# A0A0K8RM58 – putative splicing factor 3b subunit 4 ixodes ricinus, Ixodes ricinus

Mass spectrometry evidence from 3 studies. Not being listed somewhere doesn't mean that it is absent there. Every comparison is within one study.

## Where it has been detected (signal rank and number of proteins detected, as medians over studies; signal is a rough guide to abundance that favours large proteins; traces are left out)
midgut: no. 100 of 820 (3 studies, 66 to 230)

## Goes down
midgut of Ixodes ricinus nymphs; two days of feeding vs unfed: 59× (n=3)
midgut of adult female Ixodes ricinus ticks; 3 days of feeding vs unfed: quantified only in Unfed (n=3)
midgut of adult female Ixodes ricinus ticks; 5 days of feeding vs unfed: quantified only in Unfed (n=3)